rpn-9, Proteasome regulatory particle subunit, Neurospora crassa [Q7S4V3]

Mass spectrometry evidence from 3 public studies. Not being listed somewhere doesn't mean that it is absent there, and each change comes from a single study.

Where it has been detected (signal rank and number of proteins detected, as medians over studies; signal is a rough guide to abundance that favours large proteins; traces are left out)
* conidia — #470 of 3600 (1 study)
* mycelium — #550 of 3600 (1 study)
* cultured cells — #550 of 3200 (2 studies, 450 to 650)